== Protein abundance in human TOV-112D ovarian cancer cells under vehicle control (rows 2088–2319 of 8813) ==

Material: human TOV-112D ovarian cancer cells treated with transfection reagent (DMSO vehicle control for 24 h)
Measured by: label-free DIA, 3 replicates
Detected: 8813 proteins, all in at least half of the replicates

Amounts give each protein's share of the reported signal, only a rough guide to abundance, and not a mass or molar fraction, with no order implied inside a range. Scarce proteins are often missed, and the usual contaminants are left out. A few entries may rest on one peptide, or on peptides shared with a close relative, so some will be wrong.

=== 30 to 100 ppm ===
Acetoacetyl-CoA synthetase (AACS); 3-ketoacyl-CoA thiolase, mitochondrial (ACAA2); Apoptotic chromatin condensation inducer in the nucleus (ACIN1); Mitochondrial inner membrane m-AAA protease component AFG3L2 (AFG3L2); AH receptor-interacting protein (AIP); Aldehyde dehydrogenase X, mitochondrial (ALDH1B1); Dolichyl pyrophosphate Glc1Man9GlcNAc2 alpha-1,3-glucosyltransferase (ALG8); AMP deaminase 2 (AMPD2); Anaphase-promoting complex subunit 7 (ANAPC7).
Rho GTPase-activating protein 1 (ARHGAP1); Rho GTPase-activating protein 17 (ARHGAP17); ASNSD1 upstream open reading frame protein (ASDURF); Ataxin-2 (ATXN2); 3'(2'),5'-bisphosphate nucleotidase 1 (BPNT1); Calcium-binding protein 39-like (CAB39L); Coiled-coil domain-containing protein 124 (CCDC124); Coiled-coil domain-containing protein 137 (CCDC137); Coiled-coil domain-containing protein 22 (CCDC22).
CD320 antigen (CD320); Pre-mRNA-processing factor 17 (CDC40); CDP-diacylglycerol--inositol 3-phosphatidyltransferase (CDIPT); Cyclin-dependent kinase 11B (CDK11B); CDKN2AIP N-terminal-like protein (CDKN2AIPNL); Glutathione-specific gamma-glutamylcyclotransferase 2 (CHAC2); Chitinase domain-containing protein 1 (CHID1); CCR4-NOT transcription complex subunit 11 (CNOT11); Conserved oligomeric Golgi complex subunit 5 (COG5).
Coilin (COIL); Collagen alpha-1(XVIII) chain (COL18A1); Collagen alpha-2(V) chain (COL5A2); COMM domain-containing protein 4 (COMMD4); Cytochrome c oxidase subunit 7A2-like, mitochondrial (COX7A2L); Copine-2 (CPNE2); Oxygen-dependent coproporphyrinogen-III oxidase, mitochondrial (CPOX); Crooked neck-like protein 1 (CRNKL1); Tyrosine-protein kinase CSK (CSK).
C-terminal-binding protein 2 (CTBP2); Catenin alpha-1 (CTNNA1); Beta-catenin-like protein 1 (CTNNBL1); Procathepsin L (CTSL); DDB1- and CUL4-associated factor 7 (DCAF7); m7GpppX diphosphatase (DCPS); Probable ATP-dependent RNA helicase DDX56 (DDX56); Peroxisomal 2,4-dienoyl-CoA reductase [(3E)-enoyl-CoA-producing] (DECR2); DNA fragmentation factor subunit alpha (DFFA).
Protein diaphanous homolog 1 (DIAPH1); DnaJ homolog subfamily C member 11 (DNAJC11); Segment polarity protein dishevelled homolog DVL-1 (DVL1); Enoyl-CoA delta isomerase 1, mitochondrial (ECI1); Polycomb protein EED (EED); eIF-2-alpha kinase GCN2 (EIF2AK4); Translation initiation factor eIF2B subunit gamma (EIF2B3); ELKS/Rab6-interacting/CAST family member 1 (ERC1); DNA excision repair protein ERCC-6-like (ERCC6L).
Exocyst complex component 4 (EXOC4); Histone-lysine N-methyltransferase EZH2 (EZH2); Fatty acyl-CoA reductase 1 (FAR1); Filamin-B (FLNB); Flotillin-1 (FLOT1); Gamma-aminobutyric acid receptor-associated protein-like 2 (GABARAPL2); GTPase-activating protein and VPS9 domain-containing protein 1 (GAPVD1); Transcriptional repressor p66-beta (GATAD2B); 1,4-alpha-glucan-branching enzyme (GBE1).
Growth hormone-inducible transmembrane protein (GHITM); DNA replication complex GINS protein PSF2 (GINS2); Ganglioside GM2 activator (GM2A); Guanine nucleotide-binding protein G(s) subunit alpha isoforms short (GNAS); Guanine nucleotide-binding protein-like 1 (GNL1); Golgin subfamily A member 2 (GOLGA2); Golgin subfamily A member 3 (GOLGA3); Protein GOLM2 (GOLM2); Golgi phosphoprotein 3 (GOLPH3).
GPI-anchor transamidase component GPAA1 (GPAA1); Glypican-1 (GPC1); Maleylacetoacetate isomerase (GSTZ1); General transcription factor 3C polypeptide 3 (GTF3C3); General transcription factor 3C polypeptide 5 (GTF3C5); HEAT repeat-containing protein 3 (HEATR3); Adenosine 5'-monophosphoramidase HINT2 (HINT2); High mobility group nucleosome-binding domain-containing protein 5 (HMGN5); Heterogeneous nuclear ribonucleoprotein C-like 3 (HNRNPCL3/HNRNPCL1/HNRNPCL4).
Homeobox protein Hox-C10 (HOXC10); Homeobox protein Hox-C6 (HOXC6); Hippocalcin-like protein 1 (HPCAL1); Heat shock 70 kDa protein 13 (HSPA13); Insulin-like growth factor 2 mRNA-binding protein 3 (IGF2BP3); Phosphatidylinositide phosphatase SAC2 (INPP5F); Iron-sulfur cluster assembly 2 homolog, mitochondrial (ISCA2); Transcription factor JunD (JUND); Kinesin-like protein KIF15 (KIF15).
Endoribonuclease LACTB2 (LACTB2); Laminin subunit alpha-2 (LAMA2); Ragulator complex protein LAMTOR3 (LAMTOR3); DNA ligase 1 (LIG1); LIM and senescent cell antigen-like-containing domain protein 1 (LIMS1); Lysosomal acid lipase/cholesteryl ester hydrolase (LIPA); Protein LLP homolog (LLPH); Mapk-regulated corepressor-interacting protein 1 (MCRIP1); Chromatin modification-related protein MEAF6 (MEAF6).
Mitochondrial intermediate peptidase (MIPEP); Matrix metalloproteinase-14 (MMP14); MRG/MORF4L-binding protein (MRGBP); Large ribosomal subunit protein uL1m (MRPL1); Large ribosomal subunit protein uL10m (MRPL10); Large ribosomal subunit protein uL2m (MRPL2); Large ribosomal subunit protein bL20m (MRPL20); Large ribosomal subunit protein uL23m (MRPL23); Large ribosomal subunit protein bL27m (MRPL27).
Large ribosomal subunit protein mL38 (MRPL38); Large ribosomal subunit protein uL29m (MRPL47); Large ribosomal subunit protein mL54 (MRPL54); Small ribosomal subunit protein uS11m (MRPS11); Small ribosomal subunit protein uS15m (MRPS15); Small ribosomal subunit protein uS2m (MRPS2); Small ribosomal subunit protein mS33 (MRPS33); Small ribosomal subunit protein mS35 (MRPS35); NADH-ubiquinone oxidoreductase chain 2 (MT-ND2).
S-methyl-5'-thioadenosine phosphorylase (MTAP); Translation initiation factor IF-2, mitochondrial (MTIF2); N-alpha-acetyltransferase 20 (NAA20); Gamma-soluble NSF attachment protein (NAPG); NADH dehydrogenase [ubiquinone] 1 beta subcomplex subunit 3 (NDUFB3); NADH dehydrogenase [ubiquinone] iron-sulfur protein 8, mitochondrial (NDUFS8); Neuroguidin (NGDN); Nucleoside diphosphate kinase, mitochondrial (NME4); Polynucleotide 5'-hydroxyl-kinase NOL9 (NOL9).
H/ACA ribonucleoprotein complex subunit 3 (NOP10); GTPase NRas (NRAS); Nardilysin (NRDC); Cancer-related nucleoside-triphosphatase (NTPCR); Nuclear pore complex protein Nup153 (NUP153); Nucleoporin NUP188 (NUP188); Nuclear pore complex protein Nup88 (NUP88); Protein O-GlcNAcase (OGA); Origin recognition complex subunit 4 (ORC4).
Oxysterol-binding protein 1 (OSBP); Oxysterol-binding protein-related protein 8 (OSBPL8); PCI domain-containing protein 2 (PCID2); PCNA-associated factor (PCLAF); 2',5'-phosphodiesterase 12 (PDE12); Retinal rod rhodopsin-sensitive cGMP 3',5'-cyclic phosphodiesterase subunit delta (PDE6D); Sister chromatid cohesion protein PDS5 homolog B (PDS5B); Phosphoglycerate kinase 2 (PGK2); Phosphatidylinositol-binding clathrin assembly protein (PICALM).
GPI ethanolamine phosphate transferase 3, catalytic subunit (PIGO); GPI-anchor transamidase component PIGT (PIGT); 5'-3' exonuclease PLD3 (PLD3); Xaa-Arg dipeptidase (PM20D2); DNA-directed RNA polymerase I subunit RPA2 (POLR1B); DNA-directed RNA polymerases I and III subunit RPAC2 (POLR1D); Peptidyl-prolyl cis-trans isomerase F, mitochondrial (PPIF); Serine/threonine-protein phosphatase 1 regulatory subunit 10 (PPP1R10); Protein phosphatase 1 regulatory subunit 12A (PPP1R12A).
Nuclear inhibitor of protein phosphatase 1 (PPP1R8); Lysosomal Pro-X carboxypeptidase (PRCP); Pre-mRNA-splicing factor 38A (PRPF38A); Protein PRRC2C (PRRC2C); Partner of Y14 and mago (PYM1); Transcriptional regulator QRICH1 (QRICH1); Ras-related protein Rab-22A (RAB22A); Ras-related protein Rab-6A (RAB6A); RNA binding protein fox-1 homolog 2 (RBFOX2).
RNA-binding protein 28 (RBM28); RNA-binding protein 4 (RBM4); RCC1-like G exchanging factor-like protein (RCC1L); Transcription factor p65 (RELA); Replication factor C subunit 5 (RFC5); Regulator of microtubule dynamics protein 1 (RMDN1); RNA-binding protein RO60 (RO60); Regulation of nuclear pre-mRNA domain-containing protein 1B (RPRD1B); Protein SAAL1 (SAAL1).
Protein strawberry notch homolog 1 (SBNO1); Secernin-1 (SCRN1); Syntenin-1 (SDCBP); Stromal cell-derived factor 2-like protein 1 (SDF2L1); Septin-10 (SEPTIN10); Serpin B6 (SERPINB6); Pigment epithelium-derived factor (SERPINF1); Sodium-coupled neutral amino acid symporter 2 (SLC38A2); Metal cation symporter ZIP14 (SLC39A14).
SWI/SNF-related matrix-associated actin-dependent regulator of chromatin subfamily D member 2 (SMARCD2); Sorting nexin-6 (SNX6); Sorting nexin-9 (SNX9); Sperm-associated antigen 7 (SPAG7); Spectrin beta chain, non-erythrocytic 2 (SPTBN2); SRSF protein kinase 1 (SRPK1); Serine/arginine-rich splicing factor 11 (SRSF11); Transcription elongation factor SPT6 (SUPT6H); Switch-associated protein 70 (SWAP70).
Tapasin (TAPBP); Deoxyribonuclease TATDN1 (TATDN1); TBC1 domain family member 15 (TBC1D15); Tubulin-specific chaperone E (TBCE); Transducin beta-like protein 2 (TBL2); Dimethyladenosine transferase 1, mitochondrial (TFB1M); Transforming growth factor beta-2 proprotein (TGFB2); Thimet oligopeptidase (THOP1); Mitochondrial import inner membrane translocase subunit Tim8 B (TIMM8B).
TIP41-like protein (TIPRL); Transmembrane emp24 domain-containing protein 1 (TMED1); Transmembrane emp24 domain-containing protein 7 (TMED7); Transmembrane protein 214 (TMEM214); Transmembrane protein 70, mitochondrial (TMEM70); Tropomodulin-3 (TMOD3); Protein O-mannosyl-transferase TMTC3 (TMTC3); Target of EGR1 protein 1 (TOE1); Torsin-3A (TOR3A).
Tripeptidyl-peptidase 2 (TPP2); E3 ubiquitin/ISG15 ligase TRIM25 (TRIM25); tRNA (adenine(58)-N(1))-methyltransferase non-catalytic subunit TRM6 (TRMT6); Twist-related protein 1 (TWIST1); Twisted gastrulation protein homolog 1 (TWSG1); Splicing factor U2AF 35 kDa subunit (U2AF1); UDP-N-acetylhexosamine pyrophosphorylase-like protein 1 (UAP1L1); Ubiquitin-conjugating enzyme E2 R2 (UBE2R2); Ubiquitin domain-containing protein UBFD1 (UBFD1).
Ubiquitin carboxyl-terminal hydrolase 15 (USP15); Something about silencing protein 10 (UTP3); U3 small nucleolar RNA-associated protein 6 homolog (UTP6); Intermembrane lipid transfer protein VPS13A (VPS13A); Vacuolar protein sorting-associated protein 4A (VPS4A); Actin-binding protein WASF2 (WASF2); WD repeat and coiled-coil-containing protein (WDCP); pre-mRNA 3' end processing protein WDR33 (WDR33); Synaptobrevin homolog YKT6 (YKT6).
YLP motif-containing protein 1 (YLPM1); Transcriptional repressor protein YY1 (YY1); Zinc finger CCCH domain-containing protein 11A (ZC3H11A); Zinc finger E-box-binding homeobox 2 (ZEB2); E3 ubiquitin-protein ligase ZNF598 (ZNF598); Zinc finger Ran-binding domain-containing protein 2 (ZRANB2); Centromere/kinetochore protein zw10 homolog (ZW10).